**Zymomonas mobilis ZMO0487 (HpcH/HpaI aldolase)**

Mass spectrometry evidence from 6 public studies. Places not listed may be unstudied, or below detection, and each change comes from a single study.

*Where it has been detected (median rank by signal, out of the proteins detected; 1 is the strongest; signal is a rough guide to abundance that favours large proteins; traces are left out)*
- cultured cells: #600 of 1500 (6 studies, 520 to 740)

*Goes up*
- cell pellets of Zymomonas mobilis ZM4 expressing Caulobacter crescentus glycosyl hydrolase GH3; cellobiose-adapted growth vs glucose growth: 1.9x (n=3)
- Zymomonas mobilis ZM4 cultures grown anaerobically; 0.3 M ethanol vs untreated minimal medium: 1.6x (n=3)
- Zymomonas mobilis ZM4 cultures grown anaerobically; 0.6 M ethanol vs untreated minimal medium: 1.6x (n=3)
- Zymomonas mobilis ZM4 cultures grown anaerobically; 0.8 M ethanol vs untreated minimal medium: 1.5x (n=3)
- Zymomonas mobilis ZM4 cultures grown anaerobically; 0.1 M isobutanol vs untreated minimal medium: 1.7x (n=4)
- Zymomonas mobilis ZM4 cultures grown anaerobically; 0.15 M isobutanol vs untreated minimal medium: 2.4x (n=4)